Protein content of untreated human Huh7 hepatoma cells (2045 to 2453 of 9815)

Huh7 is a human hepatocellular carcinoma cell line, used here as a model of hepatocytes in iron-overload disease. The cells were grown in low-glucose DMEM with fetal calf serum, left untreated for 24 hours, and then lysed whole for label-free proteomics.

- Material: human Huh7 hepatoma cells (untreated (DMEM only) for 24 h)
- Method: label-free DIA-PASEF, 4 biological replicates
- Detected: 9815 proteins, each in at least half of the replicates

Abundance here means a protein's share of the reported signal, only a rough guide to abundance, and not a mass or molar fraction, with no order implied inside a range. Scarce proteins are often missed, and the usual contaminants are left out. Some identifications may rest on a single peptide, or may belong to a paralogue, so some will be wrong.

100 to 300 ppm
Aladin (AAAS); ATP-binding cassette sub-family F member 3 (ABCF3); Acyl-CoA synthetase short-chain family member 3, mitochondrial (ACSS3); 4-trimethylaminobutyraldehyde dehydrogenase (ALDH9A1); ADP-ribosylation factor GTPase-activating protein 2 (ARFGAP2); Bcl-2-like protein 1 (BCL2L1); 3'(2'),5'-bisphosphate nucleotidase 1 (BPNT1); UPF0598 protein C8orf82 (C8orf82); Caveolae-associated protein 1 (CAVIN1); Coiled-coil domain-containing protein 134 (CCDC134); Chromosome alignment-maintaining phosphoprotein 1 (CHAMP1); Charged multivesicular body protein 4a (CHMP4A); Probable cytosolic iron-sulfur protein assembly protein CIAO1 (CIAO1); Cleavage stimulation factor subunit 3 (CSTF3); Aspartate--tRNA ligase, mitochondrial (DARS2); Dehydrogenase/reductase SDR family member 7B (DHRS7B); ATP-dependent RNA helicase DHX29 (DHX29); Deoxyhypusine hydroxylase (DOHH); Dolichol-phosphate mannosyltransferase subunit 3 (DPM3); D-aminoacyl-tRNA deacylase 1 (DTD1); Translation initiation factor eIF2B subunit beta (EIF2B2); Alpha-endosulfine (ENSA); Endoplasmic reticulum-Golgi intermediate compartment protein 1 (ERGIC1); Endoplasmic reticulum metallopeptidase 1 (ERMP1); Persulfide dioxygenase ETHE1, mitochondrial (ETHE1).
Fumarylacetoacetase (FAH); Flotillin-1 (FLOT1); Frataxin, mitochondrial (FXN); Gigaxonin (GAN); Lysosomal acid glucosylceramidase (GBA1); Golgi-specific brefeldin A-resistance guanine nucleotide exchange factor 1 (GBF1); Guanine nucleotide-binding protein G(q) subunit alpha (GNAQ); COP9 signalosome complex subunit 1 (GPS1); Haloacid dehalogenase-like hydrolase domain-containing 5 (HDHD5); Very-long-chain 3-oxoacyl-CoA reductase (HSD17B12); Heat shock 70 kDa protein 14 (HSPA14); Huntingtin-interacting protein K (HYPK); Interleukin-18 (IL18); Importin-11 (IPO11); Protein jagged-1 (JAG1); Protein jagunal homolog 1 (JAGN1); Lysine-specific demethylase 3B (KDM3B); DNA ligase 1 (LIG1); Mitogen-activated protein kinase kinase kinase kinase 4 (MAP4K4); Microtubule-associated protein RP/EB family member 2 (MAPRE2); Myeloid leukemia factor 2 (MLF2); Protein MON2 homolog (MON2); Large ribosomal subunit protein uL13m (MRPL13); Large ribosomal subunit protein uL23m (MRPL23); Small ribosomal subunit protein bS16m (MRPS16).
RNA-binding protein Musashi homolog 1 (MSI1); Metaxin-2 (MTX2); Myosin regulatory light chain 12A (MYL12A); NADH dehydrogenase [ubiquinone] 1 alpha subcomplex subunit 5 (NDUFA5); NADH dehydrogenase [ubiquinone] 1 beta subcomplex subunit 3 (NDUFB3); NADH dehydrogenase [ubiquinone] 1 beta subcomplex subunit 6 (NDUFB6); NIF3-like protein 1 (NIF3L1); RNA polymerase II-associated factor 1 homolog (PAF1); Palmdelphin (PALMD); Protocadherin beta-2 (PCDHB2); Peflin (PEF1); PHD finger protein 21A (PHF21A); POTE ankyrin domain family member I (POTEI); Peptidyl-prolyl cis-trans isomerase-like 4 (PPIL4); Serine/threonine-protein phosphatase 2A 56 kDa regulatory subunit delta isoform (PPP2R5D); Protein PRRC2C (PRRC2C); Prostaglandin E synthase 2 (PTGES2); Receptor-type tyrosine-protein phosphatase F (PTPRF); Ras-related protein Rab-1B (RAB1B); Ribonucleoprotein PTB-binding 1 (RAVER1); RNA-binding protein 28 (RBM28); RNA-binding protein 44 (RBM44); Protein RER1 (RER1); Replication factor C subunit 2 (RFC2); Replication factor C subunit 3 (RFC3).
Chaperone Ric-8A (RIC8A); Sorting and assembly machinery component 50 homolog (SAMM50); Protein SCAF11 (SCAF11); SCY1-like protein 2 (SCYL2); Plasminogen activator inhibitor 1 (SERPINE1); Shootin-1 (SHTN1); Paired amphipathic helix protein Sin3b (SIN3B); Monocarboxylate transporter 1 (SLC16A1); U1 small nuclear ribonucleoprotein A (SNRPA); Beta-1-syntrophin (SNTB1); Sorting nexin-17 (SNX17); E3 ubiquitin-protein ligase CHIP (STUB1); Testis-expressed protein 10 (TEX10); Alpha-globin transcription factor CP2 (TFCP2); Targeting protein for Xklp2 (TPX2); E3 ubiquitin-protein ligase TRIM33 (TRIM33); tRNA (guanine(26)-N(2))-dimethyltransferase (TRMT1); Transformation/transcription domain-associated protein (TRRAP); Ubiquitin-associated protein 2 (UBAP2); Vesicle-associated membrane protein 5 (VAMP5); Pre-mRNA-splicing factor SYF1 (XAB2); Zinc finger protein 385C (ZNF385C); Centromere/kinetochore protein zw10 homolog (ZW10).

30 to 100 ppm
Alanine--tRNA ligase, mitochondrial (AARS2); Protein AATF (AATF); ATP-binding cassette sub-family B member 6 (ABCB6); Medium-chain specific acyl-CoA dehydrogenase, mitochondrial (ACADM); Short/branched chain specific acyl-CoA dehydrogenase, mitochondrial (ACADSB); Acyl-coenzyme A thioesterase 9, mitochondrial (ACOT9); Actin, alpha skeletal muscle (ACTA1); Adhesion G protein-coupled receptor L2 (ADGRL2); Adenylate kinase isoenzyme 6 (AK6); Delta-1-pyrroline-5-carboxylate dehydrogenase, mitochondrial (ALDH4A1); Dolichyl-phosphate beta-glucosyltransferase (ALG5); RNA demethylase ALKBH5 (ALKBH5); Ankyrin repeat and KH domain-containing protein 1 (ANKHD1).
AP-1 complex subunit sigma-1A (AP1S1); Brefeldin A-inhibited guanine nucleotide-exchange protein 1 (ARFGEF1); Arylsulfatase A (ARSA); ATP synthase F(0) complex subunit j, mitochondrial (ATP5MJ); V-type proton ATPase subunit d 1 (ATP6V0D1); V-type proton ATPase subunit E 1 (ATP6V1E1); Beta-1,4-galactosyltransferase 7 (B4GALT7); BRCA2 and CDKN1A-interacting protein (BCCIP); 2-oxoisovalerate dehydrogenase subunit alpha, mitochondrial (BCKDHA); Biorientation of chromosomes in cell division protein 1-like 1 (BOD1L1); Golgi-resident adenosine 3',5'-bisphosphate 3'-phosphatase (BPNT2); TATA-binding protein-associated factor 172 (BTAF1); Calcium/calmodulin-dependent protein kinase type 1 (CAMK1).
Histone-arginine methyltransferase CARM1 (CARM1); Carbonyl reductase [NADPH] 3 (CBR3); Cystathionine beta-synthase (CBS); CD44 antigen (CD44); Ubiquitin-conjugating enzyme E2 R1 (CDC34); Centrosomal protein 43 (CEP43); Cofilin-2 (CFL2); CAP-Gly domain-containing linker protein 2 (CLIP2); ATP-dependent Clp protease proteolytic subunit, mitochondrial (CLPP); Clathrin light chain B (CLTB); CCR4-NOT transcription complex subunit 1 (CNOT1); CCR4-NOT transcription complex subunit 3 (CNOT3); CCR4-NOT transcription complex subunit 9 (CNOT9).
Cytochrome c oxidase assembly factor 3 homolog, mitochondrial (COA3); Cytochrome c oxidase assembly factor 6 homolog (COA6); Conserved oligomeric Golgi complex subunit 4 (COG4); COMM domain-containing protein 2 (COMMD2); Coactosin-like protein (COTL1); Cytochrome c oxidase subunit 7B, mitochondrial (COX7B); Carboxypeptidase M (CPM); Probable serine carboxypeptidase CPVL (CPVL); RNA polymerase-associated protein CTR9 homolog (CTR9); Cullin-4B (CUL4B); Cytochrome P450 20A1 (CYP20A1); Dynactin subunit 4 (DCTN4); ATP-dependent RNA helicase DDX24 (DDX24).
ATP-dependent RNA helicase DDX50 (DDX50); Probable ATP-dependent RNA helicase DDX56 (DDX56); Deoxyhypusine synthase (DHPS); Pre-mRNA-splicing factor ATP-dependent RNA helicase DHX16 (DHX16); Disks large homolog 1 (DLG1); Dedicator of cytokinesis protein 7 (DOCK7); Desmoglein-2 (DSG2); Egl nine homolog 1 (EGLN1); Eukaryotic translation initiation factor 1 (EIF1); Eukaryotic translation initiation factor 1A, X-chromosomal (EIF1AX); ELMO domain-containing protein 2 (ELMOD2); Elongator complex protein 3 (ELP3); ER membrane protein complex subunit 1 (EMC1).
ER membrane protein complex subunit 4 (EMC4); Bifunctional epoxide hydrolase 2 (EPHX2); Epsin-1 (EPN1); Endoplasmic reticulum aminopeptidase 1 (ERAP1); Endoplasmic reticulum lectin 1 (ERLEC1); Erlin-1 (ERLIN1); Endoplasmic reticulum resident protein 44 (ERP44); Exocyst complex component 6B (EXOC6B); Exosome complex component RRP40 (EXOSC3); Exosome complex component RRP46 (EXOSC5); Exosome complex component RRP42 (EXOSC7); Exosome complex component RRP43 (EXOSC8); Protein FAM107B (FAM107B).
Protein NOXP20 (FAM114A1); Fanconi anemia group I protein (FANCI); FYVE, RhoGEF and PH domain-containing protein 4 (FGD4); Protein farnesyltransferase/geranylgeranyltransferase type-1 subunit alpha (FNTA); Alpha-ketoglutarate-dependent dioxygenase FTO (FTO); RNA-binding protein FXR2 (FXR2); GTPase-activating protein and VPS9 domain-containing protein 1 (GAPVD1); Gem-associated protein 5 (GEMIN5); Golgi-associated plant pathogenesis-related protein 1 (GLIPR2); Guanine nucleotide-binding protein G(i) subunit alpha-1 (GNAI1); Dihydroxyacetone phosphate acyltransferase (GNPAT); Glucosamine-6-phosphate deaminase 1 (GNPDA1); Golgin subfamily A member 4 (GOLGA4).
Transcription initiation factor IIE subunit beta (GTF2E2); General transcription factor 3C polypeptide 1 (GTF3C1); Glycogenin-1 (GYG1); Histone H1.10 (H1-10); Putative histone H2B type 2-C (H2BC20P/H2BC19P); Histone H3.1 (H3C1); HAUS augmin-like complex subunit 5 (HAUS5); HEAT repeat-containing protein 5A (HEATR5A); 3-hydroxyisobutyrate dehydrogenase, mitochondrial (HIBADH); Hexokinase-2 (HK2); Histamine N-methyltransferase (HNMT); Heat shock factor-binding protein 1 (HSBP1); Putative heat shock protein HSP 90-alpha A5 (HSP90AA5P).
Cation-independent mannose-6-phosphate receptor (IGF2R); Immunoglobulin superfamily member 1 (IGSF1); IST1 homolog (IST1); E3 ubiquitin-protein ligase Itchy homolog (ITCH); Integrin alpha-2 (ITGA2); Tyrosine-protein kinase JAK1 (JAK1); Lysine-specific histone demethylase 1A (KDM1A); Kinesin-like protein KIF11 (KIF11); Kinesin-like protein KIF21A (KIF21A); Importin subunit alpha-5 (KPNA1); Importin subunit alpha-7 (KPNA6); La-related protein 4B (LARP4B); Leucine--tRNA ligase, mitochondrial (LARS2).
Protein LSM14 homolog A (LSM14A); U6 snRNA-associated Sm-like protein LSm3 (LSM3); U6 snRNA-associated Sm-like protein LSm7 (LSM7); Lumican (LUM); Acyl-protein thioesterase 1 (LYPLA1); Acyl-protein thioesterase 2 (LYPLA2); Transcription factor MafK (MAFK); Melanoma-associated antigen B2 (MAGEB2); Melanoma-associated antigen D2 (MAGED2); Lysosomal alpha-mannosidase (MAN2B1); Microtubule-associated protein 1 light chain 3 beta 2 (MAP1LC3B2/MAP1LC3B); Mitogen-activated protein kinase 14 (MAPK14); Methyl-CpG-binding domain protein 3 (MBD3).
Midasin (MDN1); N(6)-adenosine-methyltransferase catalytic subunit METTL3 (METTL3); Matrix metalloproteinase-14 (MMP14); Mortality factor 4-like protein 1 (MORF4L1); Motile sperm domain-containing protein 2 (MOSPD2); Helicase MOV-10 (MOV10); Myelin protein zero-like protein 1 (MPZL1); Maestro heat-like repeat-containing protein family member 1 (MROH1); Large ribosomal subunit protein uL14m (MRPL14); Large ribosomal subunit protein bL28m (MRPL28); Large ribosomal subunit protein uL29m (MRPL47); Large ribosomal subunit protein mL50 (MRPL50); Small ribosomal subunit protein mS40 (MRPS18B).
DNA mismatch repair protein Msh2 (MSH2); NADH-ubiquinone oxidoreductase chain 2 (MT-ND2); S-methyl-5'-thioadenosine phosphorylase (MTAP); Mitochondrial carrier homolog 2 (MTCH2); Bifunctional methylenetetrahydrofolate dehydrogenase/cyclohydrolase, mitochondrial (MTHFD2); Myosin regulatory light chain 12B (MYL12B); Gamma-soluble NSF attachment protein (NAPG); Nuclear receptor coactivator 5 (NCOA5); NADH dehydrogenase [ubiquinone] 1 beta subcomplex subunit 5, mitochondrial (NDUFB5); NADH dehydrogenase [ubiquinone] 1 beta subcomplex subunit 8, mitochondrial (NDUFB8); E3 ubiquitin-protein ligase NEDD4-like (NEDD4L); Negative elongation factor A (NELFA); Peptide-N(4)-(N-acetyl-beta-glucosaminyl)asparagine amidase (NGLY1).
Ribosome biogenesis protein NOP53 (NOP53); Ribosome biogenesis protein NSA2 homolog (NSA2); 5'-nucleotidase (NT5E); Cytosolic Fe-S cluster assembly factor NUBP1 (NUBP1); Nucleobindin-2 (NUCB2); Nucleoporin NUP188 (NUP188); Nucleoporin p58/p45 (NUP58); Oxysterol-binding protein-related protein 3 (OSBPL3); OTU domain-containing protein 4 (OTUD4); Phosphofurin acidic cluster sorting protein 1 (PACS1); Protein PAT1 homolog 1 (PATL1); Protein polybromo-1 (PBRM1); Pterin-4-alpha-carbinolamine dehydratase (PCBD1).
Choline-phosphate cytidylyltransferase A (PCYT1A); Pyruvate dehydrogenase protein X component, mitochondrial (PDHX); Phosphoglycerate kinase 2 (PGK2); PHD finger protein 3 (PHF3); GPI-anchor transamidase (PIGK); GPI-anchor transamidase component PIGS (PIGS); Phosphatidylinositol 3-kinase catalytic subunit type 3 (PIK3C3); Presequence protease, mitochondrial (PITRM1); Serine/threonine-protein kinase N2 (PKN2); Phospholipase D1 (PLD1); Phosphomevalonate kinase (PMVK); RNA-binding protein PNO1 (PNO1); GDP-fucose protein O-fucosyltransferase 2 (POFUT2).
DNA-directed RNA polymerase I subunit RPA2 (POLR1B); DNA-directed RNA polymerase I subunit RPA34 (POLR1G); DNA-directed RNA polymerase II subunit RPB1 (POLR2A); POTE ankyrin domain family member J (POTEJ); Liprin-alpha-1 (PPFIA1); Peptidyl-prolyl cis-trans isomerase C (PPIC); Peptidyl-prolyl cis-trans isomerase E (PPIE); Protein phosphatase methylesterase 1 (PPME1); Nuclear inhibitor of protein phosphatase 1 (PPP1R8); Serine/threonine-protein phosphatase 2A 65 kDa regulatory subunit A beta isoform (PPP2R1B); Calcineurin subunit B type 1 (PPP3R1); Serine/threonine-protein phosphatase 4 regulatory subunit 1 (PPP4R1); Serine/threonine-protein phosphatase 4 regulatory subunit 3A (PPP4R3A).
Polyglutamine-binding protein 1 (PQBP1); Protein regulator of cytokinesis 1 (PRC1); Lysosomal Pro-X carboxypeptidase (PRCP); Guanine nucleotide-exchange factor SEC12 (PREB); 5'-AMP-activated protein kinase catalytic subunit alpha-1 (PRKAA1); Protein kinase C iota type (PRKCI); Serine/threonine-protein kinase D1 (PRKD1); Pre-mRNA-splicing factor 38B (PRPF38B); Phosphoribosyl pyrophosphate synthase-associated protein 2 (PRPSAP2); 26S proteasome non-ATPase regulatory subunit 14 (PSMD14); Proteasome activator complex subunit 4 (PSME4); Pumilio homolog 3 (PUM3); Pseudouridylate synthase 7 homolog (PUS7).
Periodic tryptophan protein 1 homolog (PWP1); Periodic tryptophan protein 2 homolog (PWP2); Rab3 GTPase-activating protein catalytic subunit (RAB3GAP1); Ras-related protein Rab-4A (RAB4A); Ras-related protein Rab-8A (RAB8A); Ras-related protein Rab-9A (RAB9A); Ran-binding protein 6 (RANBP6); Rap1 GTPase-GDP dissociation stimulator 1 (RAP1GDS1); RNA-binding protein 15 (RBM15); Splicing factor 45 (RBM17); Oligoribonuclease, mitochondrial (REXO2); GTP-binding protein Rheb (RHEB); Ras and Rab interactor 1 (RIN1).
Regulator of microtubule dynamics protein 3 (RMDN3); E3 ubiquitin-protein ligase RNF114 (RNF114); E3 ubiquitin-protein ligase BRE1A (RNF20); mRNA cap guanine-N(7) methyltransferase (RNMT); Rho-associated protein kinase 2 (ROCK2); AP-4 complex accessory subunit RUSC2 (RUSC2); Small COPII coat GTPase SAR1B (SAR1B); Secretory carrier-associated membrane protein 1 (SCAMP1); Secretory carrier-associated membrane protein 4 (SCAMP4); Saccharopine dehydrogenase-like oxidoreductase (SCCPDH); Sec1 family domain-containing protein 2 (SCFD2); Protein scribble homolog (SCRIB); N-terminal kinase-like protein (SCYL1).
Syndecan-2 (SDC2); Stromal cell-derived factor 2 (SDF2); 45 kDa calcium-binding protein (SDF4); Signal peptidase complex catalytic subunit SEC11A (SEC11A); Protein transport protein Sec61 subunit alpha isoform 1 (SEC61A1); Translocation protein SEC62 (SEC62); Protein sel-1 homolog 1 (SEL1L); 14-3-3 protein sigma (SFN); Sphingosine-1-phosphate lyase 1 (SGPL1); SHC SH2 domain-binding protein 1 (SHCBP1); Serine hydroxymethyltransferase, cytosolic (SHMT1); Monocarboxylate transporter 4 (SLC16A3); Mitochondrial adenyl nucleotide antiporter SLC25A24 (SLC25A24).
Solute carrier family 2, facilitated glucose transporter member 1 (SLC2A1); Acetyl-coenzyme A transporter 1 (SLC33A1); UDP-galactose translocator (SLC35A2); STE20-like serine/threonine-protein kinase (SLK); Stromal membrane-associated protein 1 (SMAP1); Stromal membrane-associated protein 2 (SMAP2); SWI/SNF-related matrix-associated actin-dependent regulator of chromatin subfamily A member 5 (SMARCA5); Sorting nexin-6 (SNX6); Serine palmitoyltransferase 1 (SPTLC1); Protein phosphatase Slingshot homolog 3 (SSH3); Signal transducing adapter molecule 1 (STAM); Stomatin (STOM); Syntaxin-12 (STX12).
Syntaxin-binding protein 1 (STXBP1); Syntaxin-binding protein 3 (STXBP3); Transcription elongation factor SPT6 (SUPT6H); Small VCP/p97-interacting protein (SVIP); TGF-beta-activated kinase 1 and MAP3K7-binding protein 1 (TAB1); Serine/threonine-protein kinase TAO3 (TAOK3); Threonine--tRNA ligase, mitochondrial (TARS2); V-type proton ATPase 116 kDa subunit a 3 (TCIRG1); Telomere length regulation protein TEL2 homolog (TELO2); Telomeric repeat-binding factor 2-interacting protein 1 (TERF2IP); Dimethyladenosine transferase 2, mitochondrial (TFB2M); Protein-glutamine gamma-glutamyltransferase 2 (TGM2); THO complex subunit 6 (THOC6).
Thymocyte nuclear protein 1 (THYN1); Mitochondrial import inner membrane translocase subunit Tim17-B (TIMM17B); TIP41-like protein (TIPRL); Transmembrane 9 superfamily member 1 (TM9SF1); Protein lifeguard 3 (TMBIM1); Transmembrane protein 126A (TMEM126A); Transmembrane protein 160 (TMEM160); Torsin-1A-interacting protein 2 (TOR1AIP2); Tripeptidyl-peptidase 1 (TPP1); tRNA-splicing endonuclease subunit Sen34 (TSEN34); Tumor susceptibility gene 101 protein (TSG101); Testis-specific serine/threonine-protein kinase 4 (TSSK4); Tubulin alpha-8 chain (TUBA8).
Thioredoxin domain-containing protein 9 (TXNDC9); NEDD8-activating enzyme E1 catalytic subunit (UBA3); Ubiquitin-conjugating enzyme E2 Q1 (UBE2Q1); Ubiquitin conjugation factor E4 A (UBE4A); Cytochrome b-c1 complex subunit 9 (UQCR10); Nucleolar pre-ribosomal-associated protein 1 (URB1); Ubiquitin carboxyl-terminal hydrolase 11 (USP11); Ubiquitin carboxyl-terminal hydrolase 47 (USP47); Ubiquitin carboxyl-terminal hydrolase 9X (USP9X); U3 small nucleolar RNA-associated protein 4 homolog (UTP4); Protein VAC14 homolog (VAC14); Vacuolar protein sorting-associated protein 26B (VPS26B); Vacuolar protein sorting-associated protein 53 homolog (VPS53).
Serine/threonine-protein kinase VRK2 (VRK2); WD repeat-containing protein 36 (WDR36); WD repeat-containing protein 74 (WDR74); WD repeat-containing protein 75 (WDR75); YTH domain-containing family protein 2 (YTHDF2); Zinc finger CCCH domain-containing protein 7B (ZC3H7B); Zinc finger C3HC-type protein 1 (ZC3HC1); Zinc finger RNA-binding protein (ZFR); Zinc fingers and homeoboxes protein 1 (ZHX1); Zinc finger protein 416 (ZNF416); Zinc finger protein 638 (ZNF638); Protein ZNRD2 (ZNRD2).